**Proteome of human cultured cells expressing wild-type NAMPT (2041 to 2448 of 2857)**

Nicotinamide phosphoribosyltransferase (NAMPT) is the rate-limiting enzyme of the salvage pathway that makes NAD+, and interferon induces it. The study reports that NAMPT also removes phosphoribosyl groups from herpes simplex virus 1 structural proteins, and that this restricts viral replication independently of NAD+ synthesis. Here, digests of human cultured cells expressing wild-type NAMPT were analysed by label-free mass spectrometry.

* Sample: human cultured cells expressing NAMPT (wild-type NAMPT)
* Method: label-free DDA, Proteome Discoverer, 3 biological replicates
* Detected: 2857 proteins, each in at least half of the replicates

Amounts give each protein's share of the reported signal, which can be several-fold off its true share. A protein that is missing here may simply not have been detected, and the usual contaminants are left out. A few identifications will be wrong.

MRPL13 (Large ribosomal subunit protein uL13m): 16 ppm; MRPS18A (Large ribosomal subunit protein mL66): 16 ppm; PAF1 (RNA polymerase II-associated factor 1 homolog): 16 ppm; THOC1 (THO complex subunit 1): 16 ppm; RPL26L1 (Ribosomal protein uL24-like): 16 ppm, seen in 2 of 3; TRMT6 (tRNA (adenine(58)-N(1))-methyltransferase non-catalytic subunit TRM6): 16 ppm; RPAP3 (RNA polymerase II-associated protein 3): 16 ppm; TJP1 (Tight junction protein 1): 15 ppm, seen in 2 of 3; TRIR (Telomerase RNA component interacting RNase): 15 ppm; LAMTOR3 (Ragulator complex protein LAMTOR3): 15 ppm; ATP6V1E1 (V-type proton ATPase subunit E 1): 15 ppm.
STX5 (Syntaxin-5): 15 ppm; FNDC3A (Fibronectin type-III domain-containing protein 3A): 15 ppm, seen in 2 of 3; PAIP1 (Polyadenylate-binding protein-interacting protein 1): 15 ppm; UFM1 (Ubiquitin-fold modifier 1): 15 ppm; AHCYL1 (S-adenosylhomocysteine hydrolase-like protein 1): 15 ppm, seen in 2 of 3; WDR44 (WD repeat-containing protein 44): 15 ppm; DHFR (Dihydrofolate reductase): 15 ppm; NUP62 (Nuclear pore glycoprotein p62): 15 ppm; WASHC5 (WASH complex subunit 5): 15 ppm; MAN2B1 (Lysosomal alpha-mannosidase): 15 ppm; SARS2 (Serine--tRNA ligase, mitochondrial): 15 ppm.
MRPL17 (Large ribosomal subunit protein bL17m): 15 ppm; CARM1 (Histone-arginine methyltransferase CARM1): 15 ppm; SLC2A1 (Solute carrier family 2, facilitated glucose transporter member 1): 15 ppm; EIF4G3 (Eukaryotic translation initiation factor 4 gamma 3): 15 ppm; MRPS11 (Small ribosomal subunit protein uS11m): 15 ppm, seen in 2 of 3; THUMPD3 (tRNA (guanine(6)-N(2))-methyltransferase THUMP3): 15 ppm; RSU1 (Ras suppressor protein 1): 15 ppm; RBMXL1 (RNA binding motif protein, X-linked-like-1): 15 ppm, seen in 2 of 3; ERGIC1 (Endoplasmic reticulum-Golgi intermediate compartment protein 1): 15 ppm; URB1 (Nucleolar pre-ribosomal-associated protein 1): 15 ppm; SRSF4 (Serine/arginine-rich splicing factor 4): 15 ppm, seen in 2 of 3.
CELF1 (CUGBP Elav-like family member 1): 15 ppm; RAB9A (Ras-related protein Rab-9A): 15 ppm; GAA (Lysosomal alpha-glucosidase): 15 ppm; IGF2R (Cation-independent mannose-6-phosphate receptor): 15 ppm; PIP4K2B (Phosphatidylinositol 5-phosphate 4-kinase type-2 beta): 15 ppm, seen in 2 of 3; SCAMP2 (Secretory carrier-associated membrane protein 2): 15 ppm; NDUFAF2 (NADH dehydrogenase [ubiquinone] 1 alpha subcomplex assembly factor 2): 15 ppm; NPC1 (NPC intracellular cholesterol transporter 1): 15 ppm; LSM12 (Protein LSM12): 15 ppm; DR1 (Protein Dr1): 14 ppm, seen in 2 of 3; LANCL1 (Glutathione S-transferase LANCL1): 14 ppm.
ERLIN1 (Erlin-1): 14 ppm; IRS4 (Insulin receptor substrate 4): 14 ppm, seen in 2 of 3; VPS4B (Vacuolar protein sorting-associated protein 4B): 14 ppm; KDM1A (Lysine-specific histone demethylase 1A): 14 ppm; TMEM38B (Trimeric intracellular cation channel type B): 14 ppm; NSUN4 (5-cytosine rRNA methyltransferase NSUN4): 14 ppm; KRTCAP2 (Dolichyl-diphosphooligosaccharide--protein glycosyltransferase subunit KCP2): 14 ppm; CMBL (Carboxymethylenebutenolidase homolog): 14 ppm; DBNL (Drebrin-like protein): 14 ppm; FAHD2A (Oxaloacetate tautomerase FAHD2A, mitochondrial): 14 ppm; IPO11 (Importin-11): 14 ppm.
ABI1 (Abl interactor 1): 14 ppm; MPC2 (Mitochondrial pyruvate carrier 2): 14 ppm; MRPL40 (Large ribosomal subunit protein mL40): 14 ppm; TASOR (Protein TASOR): 14 ppm, seen in 2 of 3; DHX33 (ATP-dependent RNA helicase DHX33): 14 ppm; AHCTF1 (Protein ELYS): 14 ppm; NXN (Nucleoredoxin): 14 ppm; RAP2B (Ras-related protein Rap-2b): 14 ppm, seen in 2 of 3; MSI2 (RNA-binding protein Musashi homolog 2): 14 ppm; SCAMP1 (Secretory carrier-associated membrane protein 1): 14 ppm; NMD3 (60S ribosomal export protein NMD3): 14 ppm.
RAP1A (Ras-related protein Rap-1A): 14 ppm; NFU1 (NFU1 iron-sulfur cluster scaffold homolog, mitochondrial): 14 ppm; CHAF1B (Chromatin assembly factor 1 subunit B): 14 ppm; SEC13 (Protein SEC13 homolog): 14 ppm; ABRAXAS2 (BRISC complex subunit Abraxas 2): 14 ppm, seen in 2 of 3; NHLRC2 (NHL repeat-containing protein 2): 14 ppm; PAK1IP1 (p21-activated protein kinase-interacting protein 1): 14 ppm, seen in 2 of 3; CREB1 (Cyclic AMP-responsive element-binding protein 1): 14 ppm; POGLUT3 (Protein O-glucosyltransferase 3): 14 ppm; GINS3 (DNA replication complex GINS protein PSF3): 14 ppm; EIF3M (Eukaryotic translation initiation factor 3 subunit M): 14 ppm.
GBF1 (Golgi-specific brefeldin A-resistance guanine nucleotide exchange factor 1): 13 ppm; PRAF2 (PRA1 family protein 2): 13 ppm; NCAPG (Condensin complex subunit 3): 13 ppm; AP1S1 (AP-1 complex subunit sigma-1A): 13 ppm; SRA1 (Steroid receptor RNA activator 1): 13 ppm, seen in 2 of 3; PNO1 (RNA-binding protein PNO1): 13 ppm, seen in 2 of 3; EIF2AK2 (Interferon-induced, double-stranded RNA-activated protein kinase): 13 ppm; MMS19 (MMS19 nucleotide excision repair protein homolog): 13 ppm; NVL (Nuclear valosin-containing protein-like): 13 ppm; ALDH5A1 (Succinate-semialdehyde dehydrogenase, mitochondrial): 13 ppm, seen in 2 of 3; PTPA (Serine/threonine-protein phosphatase 2A activator): 13 ppm.
PPWD1 (Peptidylprolyl isomerase domain and WD repeat-containing protein 1): 13 ppm, seen in 2 of 3; UBE4A (Ubiquitin conjugation factor E4 A): 13 ppm; MPHOSPH10 (U3 small nucleolar ribonucleoprotein protein MPP10): 13 ppm; SNX12 (Sorting nexin-12): 13 ppm, seen in 2 of 3; LARP4 (La-related protein 4): 13 ppm; CASP3 (Caspase-3): 13 ppm, seen in 2 of 3; FTO (Alpha-ketoglutarate-dependent dioxygenase FTO): 13 ppm; CDS2 (Phosphatidate cytidylyltransferase 2): 13 ppm; TP53RK (EKC/KEOPS complex subunit TP53RK): 13 ppm, seen in 2 of 3; SPRYD4 (SPRY domain-containing protein 4): 13 ppm, seen in 2 of 3; CWC15 (Spliceosome-associated protein CWC15 homolog): 13 ppm, seen in 2 of 3.
TP53BP1 (TP53-binding protein 1): 13 ppm; PPIG (Peptidyl-prolyl cis-trans isomerase G): 13 ppm; SMPD4 (Sphingomyelin phosphodiesterase 4): 13 ppm; GSTZ1 (Maleylacetoacetate isomerase): 13 ppm; SH3GLB1 (Endophilin-B1): 13 ppm, seen in 2 of 3; THYN1 (Thymocyte nuclear protein 1): 13 ppm; GMPR2 (GMP reductase 2): 13 ppm, seen in 2 of 3; TMX3 (Protein disulfide-isomerase TMX3): 13 ppm, seen in 2 of 3; SAAL1 (Protein SAAL1): 13 ppm, seen in 2 of 3; PUS1 (Pseudouridylate synthase 1 homolog): 13 ppm; PRXL2A (Peroxiredoxin-like 2A): 13 ppm.
ANKHD1 (Ankyrin repeat and KH domain-containing protein 1): 13 ppm; MPG (DNA-3-methyladenine glycosylase): 13 ppm; WDR70 (WD repeat-containing protein 70): 13 ppm; GATAD2B (Transcriptional repressor p66-beta): 12 ppm; CERS6 (Ceramide synthase 6): 12 ppm; NQO2 (Ribosyldihydronicotinamide dehydrogenase [quinone]): 12 ppm, seen in 2 of 3; TMA16 (Translation machinery-associated protein 16): 12 ppm; FAR1 (Fatty acyl-CoA reductase 1): 12 ppm, seen in 2 of 3; KIFBP (KIF-binding protein): 12 ppm; SCAF4 (SR-related and CTD-associated factor 4): 12 ppm; STXBP3 (Syntaxin-binding protein 3): 12 ppm.
MGST1 (Microsomal glutathione S-transferase 1): 12 ppm; RRM2 (Ribonucleoside-diphosphate reductase subunit M2): 12 ppm; YIPF5 (Protein YIPF5): 12 ppm; PAPSS2 (Bifunctional 3'-phosphoadenosine 5'-phosphosulfate synthase 2): 12 ppm; CFAP20 (Cilia- and flagella-associated protein 20): 12 ppm, seen in 2 of 3; LAMTOR2 (Ragulator complex protein LAMTOR2): 12 ppm; NELFB (Negative elongation factor B): 12 ppm, seen in 2 of 3; GINS4 (DNA replication complex GINS protein SLD5): 12 ppm, seen in 2 of 3; RHOG (Rho-related GTP-binding protein RhoG): 12 ppm, seen in 2 of 3; DCP1A (mRNA-decapping enzyme 1A): 12 ppm; TUBG1 (Tubulin gamma-1 chain): 12 ppm.
RELA (Transcription factor p65): 12 ppm; PDXP (Chronophin): 12 ppm; APPL1 (DCC-interacting protein 13-alpha): 12 ppm; ACO1 (Cytoplasmic aconitate hydratase): 12 ppm; CBX1 (Chromobox protein homolog 1): 12 ppm; YME1L1 (ATP-dependent zinc metalloprotease YME1L1): 12 ppm; ALKBH5 (RNA demethylase ALKBH5): 12 ppm; FKBP5 (Peptidyl-prolyl cis-trans isomerase FKBP5): 12 ppm; PITPNA (Phosphatidylinositol transfer protein alpha isoform): 12 ppm; RRP8 (Ribosomal RNA-processing protein 8): 12 ppm; NELFCD (Negative elongation factor C/D): 12 ppm.
MTPN (Myotrophin): 12 ppm, seen in 2 of 3; ASPH (Aspartyl/asparaginyl beta-hydroxylase): 12 ppm, seen in 2 of 3; PICALM (Phosphatidylinositol-binding clathrin assembly protein): 12 ppm; ICMT (Protein-S-isoprenylcysteine O-methyltransferase): 12 ppm; TWF1 (Twinfilin-1): 12 ppm; MRPS10 (Small ribosomal subunit protein uS10m): 12 ppm; DDX56 (Probable ATP-dependent RNA helicase DDX56): 12 ppm, seen in 2 of 3; CUSTOS (Protein CUSTOS): 12 ppm; NLE1 (Notchless protein homolog 1): 12 ppm, seen in 2 of 3; PCYT1A (Choline-phosphate cytidylyltransferase A): 12 ppm; GBE1 (1,4-alpha-glucan-branching enzyme): 12 ppm.
CTR9 (RNA polymerase-associated protein CTR9 homolog): 12 ppm; LIPA (Lysosomal acid lipase/cholesteryl ester hydrolase): 12 ppm, seen in 2 of 3; BCKDHA (2-oxoisovalerate dehydrogenase subunit alpha, mitochondrial): 12 ppm; NDUFA11 (NADH dehydrogenase [ubiquinone] 1 alpha subcomplex subunit 11): 12 ppm, seen in 2 of 3; HSDL1 (Inactive hydroxysteroid dehydrogenase-like protein 1): 12 ppm, seen in 2 of 3; DECR2 (Peroxisomal 2,4-dienoyl-CoA reductase [(3E)-enoyl-CoA-producing]): 12 ppm; SMARCD1 (SWI/SNF-related matrix-associated actin-dependent regulator of chromatin subfamily D member 1): 11 ppm; SDF4 (45 kDa calcium-binding protein): 11 ppm; PPM1F (Protein phosphatase 1F): 11 ppm; RABL3 (Rab-like protein 3): 11 ppm; POLR1B (DNA-directed RNA polymerase I subunit RPA2): 11 ppm.
ARL3 (ADP-ribosylation factor-like protein 3): 11 ppm; TMTC3 (Protein O-mannosyl-transferase TMTC3): 11 ppm, seen in 2 of 3; COPS7A (COP9 signalosome complex subunit 7a): 11 ppm; PKN2 (Serine/threonine-protein kinase N2): 11 ppm; PRKRA (Interferon-inducible double-stranded RNA-dependent protein kinase activator A): 11 ppm; ORC5 (Origin recognition complex subunit 5): 11 ppm; CHP1 (Calcineurin B homologous protein 1): 11 ppm; RBPJ (Recombining binding protein suppressor of hairless): 11 ppm; DNAJC2 (DnaJ homolog subfamily C member 2): 11 ppm; MT-ND1 (NADH-ubiquinone oxidoreductase chain 1): 11 ppm; UBE2Z (Ubiquitin-conjugating enzyme E2 Z): 11 ppm.
DDX52 (Probable ATP-dependent RNA helicase DDX52): 11 ppm; HSP90AA4P (Putative heat shock protein HSP 90-alpha A4): 11 ppm; QDPR (Dihydropteridine reductase): 11 ppm; MRPL27 (Large ribosomal subunit protein bL27m): 11 ppm, seen in 2 of 3; HEXIM1 (Protein HEXIM1): 11 ppm; CAPN2 (Calpain-2 catalytic subunit): 11 ppm; DYNLT1 (Dynein light chain Tctex-type 1): 11 ppm; PTP4A2 (Protein tyrosine phosphatase type IVA 2): 11 ppm; ARHGAP17 (Rho GTPase-activating protein 17): 11 ppm; YIPF6 (Protein YIPF6): 11 ppm; KIF4A (Chromosome-associated kinesin KIF4A): 11 ppm, seen in 2 of 3.
THOC6 (THO complex subunit 6): 11 ppm; DICER1 (Endoribonuclease Dicer): 11 ppm, seen in 2 of 3; OXSM (3-oxoacyl-[acyl-carrier-protein] synthase, mitochondrial): 11 ppm, seen in 2 of 3; TPMT (Thiopurine S-methyltransferase): 11 ppm; PRPF31 (U4/U6 small nuclear ribonucleoprotein Prp31): 11 ppm, seen in 2 of 3; BCL2L13 (Bcl-2-like protein 13): 11 ppm; FTH1 (Ferritin heavy chain): 11 ppm; SDAD1 (Protein SDA1 homolog): 11 ppm, seen in 2 of 3; SNRPC (U1 small nuclear ribonucleoprotein C): 11 ppm, seen in 2 of 3; NDUFB5 (NADH dehydrogenase [ubiquinone] 1 beta subcomplex subunit 5, mitochondrial): 11 ppm; SYAP1 (Synapse-associated protein 1): 11 ppm.
CLCN7 (H(+)/Cl(-) exchange transporter 7): 11 ppm; NOC4L (Nucleolar complex protein 4 homolog): 11 ppm; NGDN (Neuroguidin): 11 ppm; EXOC4 (Exocyst complex component 4): 11 ppm; POLR1E (DNA-directed RNA polymerase I subunit RPA49): 11 ppm; ITGB1 (Integrin beta-1): 11 ppm; ACSL4 (Long-chain-fatty-acid--CoA ligase 4): 10 ppm; YRDC (Threonylcarbamoyl-AMP synthase): 10 ppm; PREP (Prolyl endopeptidase): 10 ppm, seen in 2 of 3; MRPL50 (Large ribosomal subunit protein mL50): 10 ppm; PFDN6 (Prefoldin subunit 6): 10 ppm, seen in 2 of 3.
DCAKD (Dephospho-CoA kinase domain-containing protein): 10 ppm; RRAS2 (Ras-related protein R-Ras2): 10 ppm; TOE1 (Target of EGR1 protein 1): 10 ppm; PHPT1 (14 kDa phosphohistidine phosphatase): 10 ppm; PIN1 (Peptidyl-prolyl cis-trans isomerase NIMA-interacting 1): 10 ppm, seen in 2 of 3; RMND1 (Required for meiotic nuclear division protein 1 homolog): 10 ppm; PDIA5 (Protein disulfide-isomerase A5): 10 ppm; LEMD2 (LEM domain-containing protein 2): 10 ppm, seen in 2 of 3; SDHD (Succinate dehydrogenase [ubiquinone] cytochrome b small subunit, mitochondrial): 10 ppm; SURF6 (Surfeit locus protein 6): 10 ppm; PIGU (GPI-anchor transamidase component PIGU): 10 ppm, seen in 2 of 3.
SEPHS1 (Selenide, water dikinase 1): 10 ppm; CERS2 (Ceramide synthase 2): 10 ppm, seen in 2 of 3; RAB31 (Ras-related protein Rab-31): 10 ppm; M6PR (Cation-dependent mannose-6-phosphate receptor): 10 ppm, seen in 2 of 3; TATDN1 (Deoxyribonuclease TATDN1): 10 ppm, seen in 2 of 3; MEI1 (Meiosis inhibitor protein 1): 10 ppm, seen in 2 of 3; MRPL20 (Large ribosomal subunit protein bL20m): 10 ppm; POLA1 (DNA polymerase alpha catalytic subunit): 10 ppm; LRRFIP1 (Leucine-rich repeat flightless-interacting protein 1): 10 ppm, seen in 2 of 3; NFYC (Nuclear transcription factor Y subunit gamma): 10 ppm; TIMMDC1 (Complex I assembly factor TIMMDC1, mitochondrial): 10 ppm.
TMEM11 (Transmembrane protein 11, mitochondrial): 10 ppm; NT5C2 (Cytosolic purine 5'-nucleotidase): 10 ppm; CSNK1E (Casein kinase I isoform epsilon): 10 ppm, seen in 2 of 3; GLDC (Glycine dehydrogenase (decarboxylating), mitochondrial): 10 ppm; METTL1 (tRNA (guanine-N(7)-)-methyltransferase): 10 ppm, seen in 2 of 3; GYS1 (Glycogen [starch] synthase, muscle): 10 ppm; BAZ1A (Bromodomain adjacent to zinc finger domain protein 1A): 9.9 ppm; KYAT3 (Kynurenine--oxoglutarate transaminase 3): 9.9 ppm; ATPAF1 (ATP synthase mitochondrial F1 complex assembly factor 1): 9.9 ppm, seen in 2 of 3; LIN7C (Protein lin-7 homolog C): 9.9 ppm; DPH5 (Diphthine methyl ester synthase): 9.9 ppm.
ERI3 (ERI1 exoribonuclease 3): 9.8 ppm; BMI1 (Polycomb complex protein BMI-1): 9.8 ppm; GTF3C4 (General transcription factor 3C polypeptide 4): 9.8 ppm; PUS7 (Pseudouridylate synthase 7 homolog): 9.8 ppm; IWS1 (Protein IWS1 homolog): 9.8 ppm; COA3 (Cytochrome c oxidase assembly factor 3 homolog, mitochondrial): 9.8 ppm, seen in 2 of 3; CBFB (Core-binding factor subunit beta): 9.8 ppm; CAB39 (Calcium-binding protein 39): 9.8 ppm, seen in 2 of 3; GIGYF2 (GRB10-interacting GYF protein 2): 9.7 ppm; CCDC43 (Coiled-coil domain-containing protein 43): 9.7 ppm, seen in 2 of 3; SEL1L (Protein sel-1 homolog 1): 9.7 ppm.
PPP4R3A (Serine/threonine-protein phosphatase 4 regulatory subunit 3A): 9.7 ppm; NARS2 (Asparaginyl-tRNA synthetase): 9.6 ppm, seen in 2 of 3; RBBP5 (Retinoblastoma-binding protein 5): 9.6 ppm; URB2 (Unhealthy ribosome biogenesis protein 2 homolog): 9.6 ppm; GUF1 (Translation factor GUF1, mitochondrial): 9.6 ppm, seen in 2 of 3; NIF3L1 (NIF3-like protein 1): 9.6 ppm; GEMIN2 (Gem-associated protein 2): 9.5 ppm, seen in 2 of 3; EIF2B2 (Translation initiation factor eIF2B subunit beta): 9.5 ppm; DUSP3 (Dual specificity protein phosphatase 3): 9.5 ppm, seen in 2 of 3; TMEM126A (Transmembrane protein 126A): 9.5 ppm; GLMN (Glomulin): 9.5 ppm.
BAG2 (BAG family molecular chaperone regulator 2): 9.5 ppm, seen in 2 of 3; SNAP23 (Synaptosomal-associated protein 23): 9.5 ppm; PLPBP (Pyridoxal phosphate homeostasis protein): 9.4 ppm; MAK16 (Protein MAK16 homolog): 9.4 ppm; CSRP2 (Cysteine and glycine-rich protein 2): 9.4 ppm; UFSP2 (Ufm1-specific protease 2): 9.4 ppm, seen in 2 of 3; NT5C3A (Cytosolic 5'-nucleotidase 3A): 9.4 ppm; KIF11 (Kinesin-like protein KIF11): 9.4 ppm; LSM3 (U6 snRNA-associated Sm-like protein LSm3): 9.4 ppm, seen in 2 of 3; FN1 (Fibronectin): 9.4 ppm; GMDS (GDP-mannose 4,6 dehydratase): 9.3 ppm.
MYO1B (Unconventional myosin-Ib): 9.3 ppm; PPP1R8 (Nuclear inhibitor of protein phosphatase 1): 9.3 ppm; TOR1A (Torsin-1A): 9.3 ppm; GOLGB1 (Golgin subfamily B member 1): 9.3 ppm; MRPS33 (Small ribosomal subunit protein mS33): 9.3 ppm; TBC1D13 (TBC1 domain family member 13): 9.3 ppm; CHD1 (Chromodomain-helicase-DNA-binding protein 1): 9.3 ppm; DHX16 (Pre-mRNA-splicing factor ATP-dependent RNA helicase DHX16): 9.3 ppm, seen in 2 of 3; LTN1 (E3 ubiquitin-protein ligase listerin): 9.2 ppm; MAP4K4 (Mitogen-activated protein kinase kinase kinase kinase 4): 9.2 ppm, seen in 2 of 3; TOR1AIP2 (Torsin-1A-interacting protein 2): 9.2 ppm, seen in 2 of 3.
DDX51 (ATP-dependent RNA helicase DDX51): 9.2 ppm; KGD4 (Alpha-ketoglutarate dehydrogenase component 4): 9.2 ppm, seen in 2 of 3; POLR1A (DNA-directed RNA polymerase I subunit RPA1): 9.1 ppm; ANAPC7 (Anaphase-promoting complex subunit 7): 9.1 ppm; CCDC6 (Coiled-coil domain-containing protein 6): 9 ppm; SLC25A19 (Mitochondrial thiamine pyrophosphate carrier): 9 ppm; SUZ12 (Polycomb protein SUZ12): 9 ppm; LANCL2 (LanC-like protein 2): 8.9 ppm; FECH (Ferrochelatase, mitochondrial): 8.9 ppm; PSMD9 (26S proteasome non-ATPase regulatory subunit 9): 8.9 ppm; NUDCD1 (NudC domain-containing protein 1): 8.8 ppm, seen in 2 of 3.
DCPS (m7GpppX diphosphatase): 8.8 ppm, seen in 2 of 3; MCMBP (Mini-chromosome maintenance complex-binding protein): 8.8 ppm; NAA25 (N-alpha-acetyltransferase 25, NatB auxiliary subunit): 8.8 ppm; TUBA8 (Tubulin alpha-8 chain): 8.8 ppm, seen in 2 of 3; TJP2 (Tight junction protein 2): 8.7 ppm; POLD1 (DNA polymerase delta catalytic subunit): 8.7 ppm; QKI (KH domain-containing RNA-binding protein QKI): 8.7 ppm; PPP1R14B (Protein phosphatase 1 regulatory subunit 14B): 8.7 ppm; PURA (Transcriptional activator protein Pur-alpha): 8.7 ppm; ABT1 (Activator of basal transcription 1): 8.7 ppm; DERL2 (Derlin-2): 8.7 ppm, seen in 2 of 3.
GET4 (Golgi to ER traffic protein 4 homolog): 8.7 ppm; GTPBP10 (GTP-binding protein 10): 8.7 ppm; PDK3 ([Pyruvate dehydrogenase (acetyl-transferring)] kinase isozyme 3, mitochondrial): 8.6 ppm; RAD23A (UV excision repair protein RAD23 homolog A): 8.6 ppm, seen in 2 of 3; DHX38 (Pre-mRNA-splicing factor ATP-dependent RNA helicase PRP16): 8.6 ppm; CPSF4 (Cleavage and polyadenylation specificity factor subunit 4): 8.6 ppm; PDXDC1 (Pyridoxal-dependent decarboxylase domain-containing protein 1): 8.5 ppm, seen in 2 of 3; BNIP1 (Vesicle transport protein SEC20): 8.5 ppm; NCKAP1 (Nck-associated protein 1): 8.4 ppm; CAMK2D (Calcium/calmodulin-dependent protein kinase type II subunit delta): 8.4 ppm; MTPAP (Poly(A) RNA polymerase, mitochondrial): 8.4 ppm, seen in 2 of 3.
ATP6V1G1 (V-type proton ATPase subunit G 1): 8.4 ppm; MRPS17 (Small ribosomal subunit protein uS17m): 8.4 ppm, seen in 2 of 3; ARIH2 (E3 ubiquitin-protein ligase ARIH2): 8.4 ppm; ILVBL (2-hydroxyacyl-CoA lyase 2): 8.4 ppm; PPP5C (Serine/threonine-protein phosphatase 5): 8.3 ppm; HAX1 (HCLS1-associated protein X-1): 8.3 ppm; RCL1 (RNA 3'-terminal phosphate cyclase-like protein): 8.3 ppm; VIRMA (Protein virilizer homolog): 8.3 ppm; GTF2F2 (General transcription factor IIF subunit 2): 8.3 ppm, seen in 2 of 3; NEMF (Ribosome quality control complex subunit NEMF): 8.3 ppm; LACTB2 (Endoribonuclease LACTB2): 8.3 ppm.
B4GAT1 (Beta-1,4-glucuronyltransferase 1): 8.2 ppm; UBXN4 (UBX domain-containing protein 4): 8.2 ppm; ERLEC1 (Endoplasmic reticulum lectin 1): 8.2 ppm, seen in 2 of 3; IFIT1 (Antiviral innate immune response effector IFIT1): 8.2 ppm; RIDA (2-iminobutanoate/2-iminopropanoate deaminase): 8.2 ppm, seen in 2 of 3; HS2ST1 (Heparan sulfate 2-O-sulfotransferase 1): 8.2 ppm; SMARCA2 (SWI/SNF-related matrix-associated actin-dependent regulator of chromatin subfamily A member 2): 8.2 ppm; ACOX1 (Peroxisomal acyl-coenzyme A oxidase 1): 8.2 ppm; NBN (Nibrin): 8.1 ppm, seen in 2 of 3; KRT18 (Keratin, type I cytoskeletal 18): 8.1 ppm, seen in 2 of 3; TXNDC9 (Thioredoxin domain-containing protein 9): 8.1 ppm.
EI24 (Etoposide-induced protein 2.4 homolog): 8.1 ppm, seen in 2 of 3; BPTF (Nucleosome-remodeling factor subunit BPTF): 8.1 ppm; MMAB (Corrinoid adenosyltransferase MMAB): 8.1 ppm, seen in 2 of 3; GK (Glycerol kinase): 8 ppm; RTF1 (RNA polymerase-associated protein RTF1 homolog): 8 ppm; EMC4 (ER membrane protein complex subunit 4): 8 ppm, seen in 2 of 3; ARFIP2 (Arfaptin-2): 7.9 ppm; TRMU (Mitochondrial tRNA-specific 2-thiouridylase 1): 7.9 ppm; MSI1 (RNA-binding protein Musashi homolog 1): 7.9 ppm, seen in 2 of 3; LSM1 (U6 snRNA-associated Sm-like protein LSm1): 7.9 ppm; NFXL1 (NF-X1-type zinc finger protein NFXL1): 7.9 ppm, seen in 2 of 3.
ELOA (Elongin-A): 7.9 ppm; LCMT1 (Leucine carboxyl methyltransferase 1): 7.8 ppm; WTAP (Pre-mRNA-splicing regulator WTAP): 7.8 ppm, seen in 2 of 3; HUWE1 (E3 ubiquitin-protein ligase HUWE1): 7.8 ppm; CDK6 (Cyclin-dependent kinase 6): 7.8 ppm, seen in 2 of 3; PQBP1 (Polyglutamine-binding protein 1): 7.8 ppm; HS1BP3 (HCLS1-binding protein 3): 7.8 ppm; UBFD1 (Ubiquitin domain-containing protein UBFD1): 7.8 ppm; CDKN2A (Cyclin-dependent kinase inhibitor 2A): 7.8 ppm, seen in 2 of 3; ISY1 (Pre-mRNA-splicing factor ISY1 homolog): 7.8 ppm; TMEM70 (Transmembrane protein 70, mitochondrial): 7.8 ppm.
MRPL14 (Large ribosomal subunit protein uL14m): 7.8 ppm; ENOPH1 (Enolase-phosphatase E1): 7.8 ppm, seen in 2 of 3; UTP3 (Something about silencing protein 10): 7.7 ppm, seen in 2 of 3; POLR2B (DNA-directed RNA polymerase II subunit RPB2): 7.7 ppm; GPX8 (Probable glutathione peroxidase 8): 7.7 ppm; B3GAT3 (Galactosylgalactosylxylosylprotein 3-beta-glucuronosyltransferase 3): 7.7 ppm, seen in 2 of 3; ASAH1 (Acid ceramidase): 7.7 ppm; EPB41 (Protein 4.1): 7.7 ppm; ATG7 (Ubiquitin-like modifier-activating enzyme ATG7): 7.7 ppm; KIF2C (Kinesin-like protein KIF2C): 7.7 ppm, seen in 2 of 3; RAB5B (Ras-related protein Rab-5B): 7.7 ppm, seen in 2 of 3.
DOCK7 (Dedicator of cytokinesis protein 7): 7.6 ppm; GGA1 (ADP-ribosylation factor-binding protein GGA1): 7.6 ppm, seen in 2 of 3; CTPS2 (CTP synthase 2): 7.6 ppm; SDR39U1 (Epimerase family protein SDR39U1): 7.6 ppm; NOL9 (Polynucleotide 5'-hydroxyl-kinase NOL9): 7.5 ppm, seen in 2 of 3; FAM169A (Soluble lamin-associated protein of 75 kDa): 7.5 ppm, seen in 2 of 3; C11orf98 (Uncharacterized protein C11orf98): 7.4 ppm, seen in 2 of 3; MORF4L2 (Mortality factor 4-like protein 2): 7.4 ppm, seen in 2 of 3; NDUFA2 (NADH dehydrogenase [ubiquinone] 1 alpha subcomplex subunit 2): 7.4 ppm; NDUFB1 (NADH dehydrogenase [ubiquinone] 1 beta subcomplex subunit 1): 7.4 ppm, seen in 2 of 3; TBL1XR1 (F-box-like/WD repeat-containing protein TBL1XR1): 7.4 ppm, seen in 2 of 3.
TRMT1 (tRNA (guanine(26)-N(2))-dimethyltransferase): 7.4 ppm, seen in 2 of 3; PSME4 (Proteasome activator complex subunit 4): 7.4 ppm; CDC40 (Pre-mRNA-processing factor 17): 7.4 ppm; FNTA (Protein farnesyltransferase/geranylgeranyltransferase type-1 subunit alpha): 7.4 ppm; NUFIP2 (FMR1-interacting protein NUFIP2): 7.4 ppm; TMT1B (Thiol S-methyltransferase TMT1B): 7.4 ppm; RDH14 (Retinol dehydrogenase 14): 7.4 ppm; CRNKL1 (Crooked neck-like protein 1): 7.3 ppm; CDCA8 (Borealin): 7.3 ppm; RING1 (E3 ubiquitin-protein ligase RING1): 7.3 ppm, seen in 2 of 3; ERGIC3 (Endoplasmic reticulum-Golgi intermediate compartment protein 3): 7.3 ppm, seen in 2 of 3.
EPS15L1 (Epidermal growth factor receptor substrate 15-like 1): 7.3 ppm; RAP1GDS1 (Rap1 GTPase-GDP dissociation stimulator 1): 7.3 ppm; GPHN (Gephyrin): 7.3 ppm; MDN1 (Midasin): 7.2 ppm, seen in 2 of 3; TBC1D15 (TBC1 domain family member 15): 7.2 ppm; ADD1 (Alpha-adducin): 7.2 ppm, seen in 2 of 3; WDR33 (pre-mRNA 3' end processing protein WDR33): 7.2 ppm, seen in 2 of 3; HSPA14 (Heat shock 70 kDa protein 14): 7.2 ppm, seen in 2 of 3; SCYL1 (N-terminal kinase-like protein): 7.2 ppm; SIN3A (Paired amphipathic helix protein Sin3a): 7.1 ppm, seen in 2 of 3; CYP51A1 (Lanosterol 14-alpha demethylase): 7.1 ppm, seen in 2 of 3.
SLC4A1AP (Kanadaptin): 7.1 ppm, seen in 2 of 3.